== DG 26:1 ==

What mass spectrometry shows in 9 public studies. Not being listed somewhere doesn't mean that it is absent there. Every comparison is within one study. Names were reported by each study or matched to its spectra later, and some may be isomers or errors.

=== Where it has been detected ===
blood plasma (Homo sapiens) | 2 studies
eggs (Aedes albopictus) | 1 study
head (Drosophila melanogaster) | 1 study
blood serum (Homo sapiens) | 1 study
subcutaneous adipose tissue (Homo sapiens) | 1 study
epididymal adipose tissue (Mus musculus) | 1 study
kidney (Mus musculus) | 1 study
blood plasma (Rattus norvegicus) | 1 study
colon (Rattus norvegicus) | 1 study
intestinal neoplasm (Rattus norvegicus) | 1 study